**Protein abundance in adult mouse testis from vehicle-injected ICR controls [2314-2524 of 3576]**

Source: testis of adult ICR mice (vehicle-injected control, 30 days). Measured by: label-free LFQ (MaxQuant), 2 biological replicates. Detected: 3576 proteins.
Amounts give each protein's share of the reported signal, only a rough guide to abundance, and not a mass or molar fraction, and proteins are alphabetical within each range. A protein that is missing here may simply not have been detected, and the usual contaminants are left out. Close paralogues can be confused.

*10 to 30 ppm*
1700084M14Rik; 4930544G11Rik; Abca5; Abcf3; Acp6; Acss2; Adi1; Adpgk.
Agps; Akr1b10; Aldoart1; Alpl; Ankfy1; Ap3m1; Ap3s1; Arpc3.
Asph; Asz1; Atp6v1f; Bcas2; Bckdha; Bdh1; Bet1; Brd3.
Camk2d; Cap2; Catsperb; Ccdc91; Cdk1/Cdk3; Celf1; Chn1; Clec2m.
Cnot9; Cnpy3; Cog4; Col1a2; Comt; Comtd1; Copz1; Cryzl2.
Cst8; Cstf1; Ctsa; Dcaf8; Dhrs4; Dis3; Dnaaf9; Drg1.
Drg2; Dtd1; Dync1li1; Dynlrb2; Dynlt2b; Eea1; Eef1e1; Efhd1.
Eif2b3; Emb; Emc8; Eml2; Enoph1; Epn1; Eqtn; Ezr.
F11r; Fabp4; Faf1; Fam98c; Fbxw9; Folr1; Fuca1; Gas7.
Gca; Gcat; Glmn; Glrx5; Glyr1; Gm50092; Gnas/Gnal; Gnpat.
Gns; Gpx3; Gss; Hdhd3; Hgs; Hsd17b7; Hspa12a; Iah1.
Ift46; Ift80; Il4i1; Iscu; Katnb1; Kctd19; Kif9; Kras.
Limd2; Lims1; Lmf2; Lpp; Lrg1; Lrrc23; Lsm2; Lypla2.
Lyzl6; Macrod1; Map1lc3b/Map1lc3a; Map1s; Map2k1; Mavs; Mcm4; Mdp1.
Mecp2; Mex3d/Mex3b; Mfge8; Micos13; Mtmr9; Mtnap1; Mtrex; Mvp.
Myl4; Ndrg3; Nectin3; Nipsnap3b; Nme5; Nptn; Nrbp1; Nt5c3a.
Nudt9; Nup205; Nwd1; Odad4; Osbp; Oxsr1; Ig kappa chain V-V region HP 93G7 (P01645); Pacc1.
Pank2; Pasd1; Pdp1; Pdzd8; Pebp4; Pef1; Pex16; Pih1d1.
Plb1; Plekha5; Polb; Poldip3; Ppp1cb; Ppp2r5c; Ppp4r2; Ppp4r3a.
Ppp6r1; Preb; Prpsap1; Prss39; Ptgis; Pym1; QNG1; Rab1b.
Rab21; Rab8a; Ralgps2; Rap2b; Rbbp9; Rcc1; Rcn1; Rnf126.
Rpia; Rsl1d1; Rsph9; Rsu1; Sec61g; Selenos; Serpina3a; Slain2.
Slc27a3; Slc27a6; Smarce1; Snap23; Snrpb2; Snrpe; Spag4; Sri.
Srsf4; Ssx2ip; Suox; Supt4h1b/Supt4h1a; Sycp2; Tax1bp1; Tbc1d1; Tbcd.
Tcea2; Tdrp; Tes; Tial1; Tlk2/Tlk1; Tmod3; Tmx3; Trappc8.
Tsga10; Txndc9; Ube2h; Ube2o; Ubqln3; Ugt1a6b; Vbp1; Xrcc6.
Yif1b; Yipf5; Ythdc2.